Title: PE P-36:3

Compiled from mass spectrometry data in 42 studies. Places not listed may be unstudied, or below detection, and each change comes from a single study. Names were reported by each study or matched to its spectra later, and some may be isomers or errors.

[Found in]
  blood plasma (Homo sapiens): 9 studies
  blood serum (Homo sapiens): 3 studies
  retina (Mus musculus): 3 studies
  sciatic nerve (Mus musculus): 3 studies
  Huh-7 Lok cells (Homo sapiens): 2 studies
  subcutaneous adipose tissue (Homo sapiens): 2 studies
  kidney (Mus musculus): 2 studies
  liver (Mus musculus): 2 studies
  blood plasma (Rattus norvegicus): 2 studies
  colon (Rattus norvegicus): 2 studies
  eggs (Aedes albopictus): 1 study
  white adipose tissue (Homo sapiens): 1 study
  Huh7 cells (Homo sapiens): 1 study
  GSC 8-11 cells (Homo sapiens): 1 study
  pancreatic cyst fluid (Homo sapiens): 1 study
  skeletal muscle (Homo sapiens): 1 study
  muscle (Homo sapiens): 1 study
  visceral adipose tissue (Homo sapiens): 1 study
  22Rv1 cells (Homo sapiens): 1 study
  HCT116 cells (Homo sapiens): 1 study
  umbilical cord blood plasma (Homo sapiens): 1 study
  cord blood plasma (Homo sapiens): 1 study
  feces (Homo sapiens): 1 study
  thyroid (Homo sapiens): 1 study
  frontal cortex (Homo sapiens): 1 study
  blood plasma (Mus musculus): 1 study
  dorsal root ganglion (Mus musculus): 1 study
  macrophages (Mus musculus): 1 study
  blood serum (Mus musculus): 1 study
  entorhinal cortex (Mus musculus): 1 study
  primary visual cortex (Mus musculus): 1 study
  cortical neurons (Mus musculus): 1 study
  heart (Mus musculus): 1 study
  distal colon (Rattus norvegicus): 1 study
  intestinal neoplasm (Rattus norvegicus): 1 study
  hippocampus (Rattus norvegicus): 1 study
  cortex (Rattus norvegicus): 1 study
  hypothalamus (Rattus norvegicus): 1 study
  gastrocnemius muscle (Rattus norvegicus): 1 study
  skeletal muscle (vastus lateralis) (Rattus norvegicus): 1 study
  heart (Rattus norvegicus): 1 study
  kidney (Rattus norvegicus): 1 study
  adrenal gland (Rattus norvegicus): 1 study
  spleen (Rattus norvegicus): 1 study
  ovary (Rattus norvegicus): 1 study
  lung (Rattus norvegicus): 1 study
  small intestine (Rattus norvegicus): 1 study
  brown adipose tissue (Rattus norvegicus): 1 study
  white adipose tissue (Rattus norvegicus): 1 study
  vena cava (Rattus norvegicus): 1 study

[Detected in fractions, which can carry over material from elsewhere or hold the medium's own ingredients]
  HT-29 cells, culture medium (Homo sapiens): 1 study
  Caco-2 cells, culture medium (Homo sapiens): 1 study
  frontal cortex, extracellular vesicles (Homo sapiens): 1 study
  gastrocnemius muscle, mitochondria (Rattus norvegicus): 1 study

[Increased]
  serum of adult male C57BL/6 mice | high-fat diet vs chow diet, both with plain water | 1.7-fold (n=11)
  human HCT 116 colon carcinoma cells | outer layer of 3D spheroid vs 2D monolayer | 1.5-fold (n=4)
  retina of mice | db/db diabetic vs db/m control | 1.5-fold (n=10)
  sciatic nerve of male C57BL/6 mice | high-fat diet vs control diet, at 24 weeks | 1.6-fold (n=9)

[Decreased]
  blood plasma of mice | db/db diabetic vs db/m control | 1.7-fold (n=5)

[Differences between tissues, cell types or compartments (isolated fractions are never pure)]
  Homo sapiens | cord blood vs first trimester maternal plasma | 2-fold lower (n=44)